**Bacteroides thetaiotaomicron BT_2691, Methenyltetrahydrofolate cyclohydrolase**

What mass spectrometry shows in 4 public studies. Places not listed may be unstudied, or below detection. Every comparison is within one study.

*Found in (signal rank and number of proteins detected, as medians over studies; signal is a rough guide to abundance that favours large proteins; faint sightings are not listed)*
cultured cells [rank 930 of 1800 (2 studies, 840 to 1000)]

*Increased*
Bacteroides thetaiotaomicron VPI-5482 cultures in minimal medium; egg-white protein vs glucose as sole carbon source: quantified only in Egg white (n=3)
Bacteroides thetaiotaomicron VPI-5482 cultures in minimal medium; mucin vs glucose as sole carbon source: quantified only in Mucin (n=3)
Bacteroides thetaiotaomicron VPI-5482 cultures in minimal medium; soy protein vs glucose as sole carbon source: quantified only in Soy protein (n=3)
Bacteroides thetaiotaomicron VPI-5482 cultures in minimal medium; egg-white protein vs yeast protein as sole carbon source: quantified only in Egg white (n=4)
Bacteroides thetaiotaomicron grown anaerobically in mGAM medium; co-culture with Agathobacter rectalis vs mono-culture: 1.8x (n=4)

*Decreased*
whole cells of Bacteroides thetaiotaomicron VPI-5482; BT1221 (G6PDH) deletion vs wild type: 2.9x (n=6)
whole cells of Bacteroides thetaiotaomicron VPI-5482; ppGpp0 in rokA deletion vs rokA deletion alone: 1.9x (n=5)